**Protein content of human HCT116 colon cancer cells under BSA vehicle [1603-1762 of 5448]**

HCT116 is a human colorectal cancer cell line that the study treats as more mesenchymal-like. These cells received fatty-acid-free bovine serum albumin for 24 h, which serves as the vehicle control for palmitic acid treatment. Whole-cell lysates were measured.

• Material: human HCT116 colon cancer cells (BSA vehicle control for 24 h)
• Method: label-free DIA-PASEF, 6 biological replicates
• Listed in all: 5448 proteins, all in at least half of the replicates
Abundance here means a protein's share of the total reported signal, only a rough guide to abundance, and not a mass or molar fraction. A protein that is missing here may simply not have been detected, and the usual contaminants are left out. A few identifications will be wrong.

| Rank | Gene name | Protein id | Description | Abundance (ppm) |
| --- | --- | --- | --- | --- |
| 1603 | SRRM1 | Q8IYB3 | Serine/arginine repetitive matrix protein 1 | 95 |
| 1604 | EMC1 | Q8N766 | ER membrane protein complex subunit 1 | 95 |
| 1605 | RBM25 | P49756 | RNA-binding protein 25 | 95 |
| 1606 | TBCD | Q9BTW9 | Tubulin-specific chaperone D | 95 |
| 1607 | PIK3R2 | O00459 | Phosphatidylinositol 3-kinase regulatory subunit beta | 95 |
| 1608 | OSBP | P22059 | Oxysterol-binding protein 1 | 95 |
| 1609 | PKP2 | Q99959 | Plakophilin-2 | 95 |
| 1610 | GTF2E1 | P29083 | General transcription factor IIE subunit 1 | 95 |
| 1611 | EML4 | Q9HC35 | Echinoderm microtubule-associated protein-like 4 | 95 |
| 1612 | SUMO1 | P63165 | Small ubiquitin-related modifier 1 | 95 |
| 1613 | PDCD11 | Q14690 | Protein RRP5 homolog | 95 |
| 1614 | MYO6 | Q9UM54 | Unconventional myosin-VI | 95 |
| 1615 | ITGA6 | P23229 | Integrin alpha-6 | 95 |
| 1616 | CTPS1 | P17812 | CTP synthase 1 | 95 |
| 1617 | KIF15 | Q9NS87 | Kinesin-like protein KIF15 | 95 |
| 1618 | MDN1 | Q9NU22 | Midasin | 95 |
| 1619 | GTF2F1 | P35269 | General transcription factor IIF subunit 1 | 95 |
| 1620 | DHX16 | O60231 | Pre-mRNA-splicing factor ATP-dependent RNA helicase DHX16 | 95 |
| 1621 | MT-ATP8 | P03928 | ATP synthase F(0) complex subunit 8 | 95 |
| 1622 | MTO1 | Q9Y2Z2 | 5-taurinomethyluridine-[tRNA] synthase subunit MTO1, mitochondrial | 95 |
| 1623 | RTN3 | O95197 | Reticulon-3 | 94 |
| 1624 | PMM2 | O15305 | Phosphomannomutase 2 | 94 |
| 1625 | RBM17 | Q96I25 | Splicing factor 45 | 94 |
| 1626 | CHRAC1 | Q9NRG0 | Chromatin accessibility complex protein 1 | 94 |
| 1627 | COLGALT1 | Q8NBJ5 | Procollagen galactosyltransferase 1 | 94 |
| 1628 | WDR48 | Q8TAF3 | WD repeat-containing protein 48 | 94 |
| 1629 | HDGFL2 | Q7Z4V5 | Hepatoma-derived growth factor-related protein 2 | 94 |
| 1630 | S100A13 | Q99584 | Protein S100-A13 | 94 |
| 1631 | EIF4A2 | Q14240 | Eukaryotic initiation factor 4A-II | 94 |
| 1632 | LSR | Q86X29 | Lipolysis-stimulated lipoprotein receptor | 94 |
| 1633 | GALE | Q14376 | UDP-glucose 4-epimerase | 94 |
| 1634 | CUL4B | Q13620 | Cullin-4B | 94 |
| 1635 | PMPCA | Q10713 | Mitochondrial-processing peptidase subunit alpha | 94 |
| 1636 | SRSF9 | Q13242 | Serine/arginine-rich splicing factor 9 | 94 |
| 1637 | ATXN10 | Q9UBB4 | Ataxin-10 | 94 |
| 1638 | NOMO1 | Q15155 | BOS complex subunit NOMO1 | 94 |
| 1639 | SMN1 | Q16637 | Survival motor neuron protein | 93 |
| 1640 | REEP5 | Q00765 | Receptor expression-enhancing protein 5 | 93 |
| 1641 | CDH3 | P22223 | Cadherin-3 | 93 |
| 1642 | CDC123 | O75794 | Translation initiation factor eIF2 assembly protein | 93 |
| 1643 | GNG12 | Q9UBI6 | Guanine nucleotide-binding protein G(I)/G(S)/G(O) subunit gamma-12 | 93 |
| 1644 | NUP205 | Q92621 | Nuclear pore complex protein Nup205 | 93 |
| 1645 | ERI1 | Q8IV48 | 3'-5' exoribonuclease 1 | 93 |
| 1646 | NCLN | Q969V3 | BOS complex subunit NCLN | 93 |
| 1647 | PPT1 | P50897 | Palmitoyl-protein thioesterase 1 | 93 |
| 1648 | LAD1 | O00515 | Ladinin-1 | 93 |
| 1649 | NHLRC2 | Q8NBF2 | NHL repeat-containing protein 2 | 93 |
| 1650 | ARPC5L | Q9BPX5 | Actin-related protein 2/3 complex subunit 5-like protein | 93 |
| 1651 | ARFIP1 | P53367 | Arfaptin-1 | 93 |
| 1652 | GFM1 | Q96RP9 | Elongation factor G, mitochondrial | 93 |
| 1653 | YTHDF2 | Q9Y5A9 | YTH domain-containing family protein 2 | 93 |
| 1654 | GYS1 | P13807 | Glycogen [starch] synthase, muscle | 93 |
| 1655 | HK1 | P19367 | Hexokinase-1 | 93 |
| 1656 | SLK | Q9H2G2 | STE20-like serine/threonine-protein kinase | 92 |
| 1657 | TSNAX | Q99598 | Translin-associated protein X | 92 |
| 1658 | DNAJC3 | Q13217 | DnaJ homolog subfamily C member 3 | 92 |
| 1659 | VTI1A | Q96AJ9 | Vesicle transport through interaction with t-SNAREs homolog 1A | 92 |
| 1660 | BUD31 | P41223 | Protein BUD31 homolog | 92 |
| 1661 | TCERG1 | O14776 | Transcription elongation regulator 1 | 92 |
| 1662 | BAZ1B | Q9UIG0 | Tyrosine-protein kinase BAZ1B | 92 |
| 1663 | BLVRA | P53004 | Biliverdin reductase A | 92 |
| 1664 | PPIG | Q13427 | Peptidyl-prolyl cis-trans isomerase G | 92 |
| 1665 | SLC25A4 | P12235 | ADP/ATP translocase 1 | 92 |
| 1666 | GRWD1 | Q9BQ67 | Glutamate-rich WD repeat-containing protein 1 | 92 |
| 1667 | TMED5 | Q9Y3A6 | Transmembrane emp24 domain-containing protein 5 | 92 |
| 1668 | AMDHD2 | Q9Y303 | N-acetylglucosamine-6-phosphate deacetylase | 92 |
| 1669 | DTD1 | Q8TEA8 | D-aminoacyl-tRNA deacylase 1 | 92 |
| 1670 | EXOSC7 | Q15024 | Exosome complex component RRP42 | 92 |
| 1671 | PNN | Q9H307 | Pinin | 92 |
| 1672 | CDK5RAP1 | Q96SZ6 | Mitochondrial tRNA methylthiotransferase CDK5RAP1 | 92 |
| 1673 | AAMP | Q13685 | Angio-associated migratory cell protein | 92 |
| 1674 | MRPL44 | Q9H9J2 | Large ribosomal subunit protein mL44 | 92 |
| 1675 | PTGES2 | Q9H7Z7 | Prostaglandin E synthase 2 | 92 |
| 1676 | VPS36 | Q86VN1 | Vacuolar protein-sorting-associated protein 36 | 91 |
| 1677 | PTCD3 | Q96EY7 | Small ribosomal subunit protein mS39 | 91 |
| 1678 | UQCRFS1 | P47985 | Cytochrome b-c1 complex subunit Rieske, mitochondrial | 91 |
| 1679 | PRPSAP2 | O60256 | Phosphoribosyl pyrophosphate synthase-associated protein 2 | 91 |
| 1680 | NSA2 | O95478 | Ribosome biogenesis protein NSA2 homolog | 91 |
| 1681 | CCAR1 | Q8IX12 | Cell division cycle and apoptosis regulator protein 1 | 91 |
| 1682 | NDUFA3 | O95167 | NADH dehydrogenase [ubiquinone] 1 alpha subcomplex subunit 3 | 91 |
| 1683 | MPST | P25325 | 3-mercaptopyruvate sulfurtransferase | 91 |
| 1684 | FAT1 | Q14517 | Protocadherin Fat 1 | 91 |
| 1685 | ERLIN1 | O75477 | Erlin-1 | 91 |
| 1686 | SNX1 | Q13596 | Sorting nexin-1 | 91 |
| 1687 | MTREX | P42285 | Exosome RNA helicase MTR4 | 91 |
| 1688 | USP15 | Q9Y4E8 | Ubiquitin carboxyl-terminal hydrolase 15 | 90 |
| 1689 | MORF4L1 | Q9UBU8 | Mortality factor 4-like protein 1 | 90 |
| 1690 | NDUFAF4 | Q9P032 | NADH dehydrogenase [ubiquinone] 1 alpha subcomplex assembly factor 4 | 90 |
| 1691 | CIAO2B | Q9Y3D0 | Cytosolic iron-sulfur assembly component 2B | 90 |
| 1692 | PPFIBP1 | Q86W92 | Liprin-beta-1 | 90 |
| 1693 | TOR1AIP1 | Q5JTV8 | Torsin-1A-interacting protein 1 | 90 |
| 1694 | ACTR1A | P61163 | Alpha-centractin | 90 |
| 1695 | NUP85 | Q9BW27 | Nuclear pore complex protein Nup85 | 90 |
| 1696 | ORC3 | Q9UBD5 | Origin recognition complex subunit 3 | 90 |
| 1697 | CCND1 | P24385 | G1/S-specific cyclin-D1 | 90 |
| 1698 | SMAP | O00193 | Small acidic protein | 90 |
| 1699 | COPS4 | Q9BT78 | COP9 signalosome complex subunit 4 | 90 |
| 1700 | GORASP2 | Q9H8Y8 | Golgi reassembly-stacking protein 2 | 90 |
| 1701 | DDX27 | Q96GQ7 | Probable ATP-dependent RNA helicase DDX27 | 90 |
| 1702 | ARAF | P10398 | Serine/threonine-protein kinase A-Raf | 90 |
| 1703 | TUBGCP4 | Q9UGJ1 | Gamma-tubulin complex component 4 | 90 |
| 1704 | ANKRD28 | O15084 | Serine/threonine-protein phosphatase 6 regulatory ankyrin repeat subunit A | 90 |
| 1705 | HSD17B11 | Q8NBQ5 | Estradiol 17-beta-dehydrogenase 11 | 90 |
| 1706 | SHTN1 | A0MZ66 | Shootin-1 | 90 |
| 1707 | OXCT1 | P55809 | Succinyl-CoA:3-ketoacid coenzyme A transferase 1, mitochondrial | 90 |
| 1708 | MIPEP | Q99797 | Mitochondrial intermediate peptidase | 89 |
| 1709 | ATP6AP2 | O75787 | Renin receptor | 89 |
| 1710 | HTATSF1 | O43719 | 17S U2 SnRNP complex component HTATSF1 | 89 |
| 1711 | LARP4 | Q71RC2 | La-related protein 4 | 89 |
| 1712 | GRK2 | P25098 | Beta-adrenergic receptor kinase 1 | 89 |
| 1713 | SRP54 | P61011 | Signal recognition particle subunit SRP54 | 89 |
| 1714 | PPP2R5D | Q14738 | Serine/threonine-protein phosphatase 2A 56 kDa regulatory subunit delta isoform | 89 |
| 1715 | SLC38A5 | Q8WUX1 | Sodium-coupled neutral amino acid transporter 5 | 89 |
| 1716 | CSRP1 | P21291 | Cysteine and glycine-rich protein 1 | 89 |
| 1717 | RUFY1 | Q96T51 | RUN and FYVE domain-containing protein 1 | 89 |
| 1718 | GBF1 | Q92538 | Golgi-specific brefeldin A-resistance guanine nucleotide exchange factor 1 | 89 |
| 1719 | SNRPA | P09012 | U1 small nuclear ribonucleoprotein A | 88 |
| 1720 | GLS | O94925 | Glutaminase kidney isoform, mitochondrial | 88 |
| 1721 | SERPINB9 | P50453 | Serpin B9 | 88 |
| 1722 | ASS1 | P00966 | Argininosuccinate synthase | 88 |
| 1723 | IDH2 | P48735 | Isocitrate dehydrogenase [NADP], mitochondrial | 88 |
| 1724 | PFDN4 | Q9NQP4 | Prefoldin subunit 4 | 88 |
| 1725 | CLIP1 | P30622 | CAP-Gly domain-containing linker protein 1 | 88 |
| 1726 | PCNP | Q8WW12 | PEST proteolytic signal-containing nuclear protein | 88 |
| 1727 | RBM10 | P98175 | RNA-binding protein 10 | 88 |
| 1728 | CDK2 | P24941 | Cyclin-dependent kinase 2 | 88 |
| 1729 | RPF2 | Q9H7B2 | Ribosome production factor 2 homolog | 88 |
| 1730 | MRPL24 | Q96A35 | Large ribosomal subunit protein uL24m | 88 |
| 1731 | TJP1 | Q07157 | Tight junction protein 1 | 88 |
| 1732 | CFAP20 | Q9Y6A4 | Cilia- and flagella-associated protein 20 | 87 |
| 1733 | POLR2A | P24928 | DNA-directed RNA polymerase II subunit RPB1 | 87 |
| 1734 | SEPTIN10 | Q9P0V9 | Septin-10 | 87 |
| 1735 | ARHGAP10 | A1A4S6 | Rho GTPase-activating protein 10 | 87 |
| 1736 | ECH1 | Q13011 | Delta(3,5)-Delta(2,4)-dienoyl-CoA isomerase, mitochondrial | 87 |
| 1737 | TTF2 | Q9UNY4 | Transcription termination factor 2 | 87 |
| 1738 | AP3D1 | O14617 | AP-3 complex subunit delta-1 | 87 |
| 1739 | FAF2 | Q96CS3 | FAS-associated factor 2 | 87 |
| 1740 | PFDN6 | O15212 | Prefoldin subunit 6 | 87 |
| 1741 | AGK | Q53H12 | Acylglycerol kinase, mitochondrial | 87 |
| 1742 | MSI2 | Q96DH6 | RNA-binding protein Musashi homolog 2 | 87 |
| 1743 | EIF2B1 | Q14232 | Translation initiation factor eIF2B subunit alpha | 87 |
| 1744 | SPTLC1 | O15269 | Serine palmitoyltransferase 1 | 87 |
| 1745 | RBM12 | Q9NTZ6 | RNA-binding protein 12 | 87 |
| 1746 | DCUN1D5 | Q9BTE7 | DCN1-like protein 5 | 86 |
| 1747 | POLDIP2 | Q9Y2S7 | Polymerase delta-interacting protein 2 | 86 |
| 1748 | MRPL47 | Q9HD33 | Large ribosomal subunit protein uL29m | 86 |
| 1749 | SEC24C | P53992 | Protein transport protein Sec24C | 86 |
| 1750 | GTF2B | Q00403 | Transcription initiation factor IIB | 86 |
| 1751 | CLIC4 | Q9Y696 | Chloride intracellular channel protein 4 | 86 |
| 1752 | DRG2 | P55039 | Developmentally-regulated GTP-binding protein 2 | 86 |
| 1753 | UBXN1 | Q04323 | UBX domain-containing protein 1 | 86 |
| 1754 | MANF | P55145 | Mesencephalic astrocyte-derived neurotrophic factor | 86 |
| 1755 | SWAP70 | Q9UH65 | Switch-associated protein 70 | 85 |
| 1756 | LANCL1 | O43813 | Glutathione S-transferase LANCL1 | 85 |
| 1757 | PPP1R7 | Q15435 | Protein phosphatase 1 regulatory subunit 7 | 85 |
| 1758 | DYNLL1 | P63167 | Dynein light chain 1, cytoplasmic | 85 |
| 1759 | SRSF4 | Q08170 | Serine/arginine-rich splicing factor 4 | 85 |
| 1760 | TTC1 | Q99614 | Tetratricopeptide repeat protein 1 | 85 |
| 1761 | AP3M1 | Q9Y2T2 | AP-3 complex subunit mu-1 | 85 |
| 1762 | OXSR1 | O95747 | Serine/threonine-protein kinase OSR1 | 85 |